atpB_1 (ATP synthase subunit beta_ chloroplastic) in Zea mays

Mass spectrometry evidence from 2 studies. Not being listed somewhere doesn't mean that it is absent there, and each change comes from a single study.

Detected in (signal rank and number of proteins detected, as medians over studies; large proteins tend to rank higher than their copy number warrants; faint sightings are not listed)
  embryo  #960 of 1700 (1 study)
  callus  #990 of 1400 (1 study)
  root  #2200 of 5200 (1 study)